== Gallus gallus NT5DC1 (Uncharacterized protein) ==

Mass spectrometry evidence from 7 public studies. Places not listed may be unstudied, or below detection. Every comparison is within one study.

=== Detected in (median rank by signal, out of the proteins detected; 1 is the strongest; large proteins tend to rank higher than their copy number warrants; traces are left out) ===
* midbrain [no. 840 of 5800 (1 study)]
* bursa of Fabricius (Gallus gallus with Reticuloendotheliosis virus) [no. 1800 of 5600 (1 study)]
* DT40 cells [no. 2300 of 5100 (2 studies, 1800 to 2700)]
* chondrogenic micromass culture [no. 2500 of 5900 (1 study)]
* liver [no. 2600 of 5300 (1 study)]
* brain [no. 3100 of 6300 (1 study)]